PA0012 (PilZ domain-containing protein) in Pseudomonas aeruginosa

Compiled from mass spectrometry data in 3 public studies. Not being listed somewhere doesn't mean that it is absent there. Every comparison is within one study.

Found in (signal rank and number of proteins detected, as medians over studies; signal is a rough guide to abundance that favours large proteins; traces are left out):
- cultured cells	no. 2500 of 3900 (2 studies, 2200 to 2800)

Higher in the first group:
- 10 µM D3 vs DMSO [Pseudomonas aeruginosa PAO1 cells]: 2.1x (n=4)

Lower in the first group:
- oxaborole-resistant mutant 5 vs wild type [Pseudomonas aeruginosa cultured in LB medium to early stationary phase]: 2x (n=4)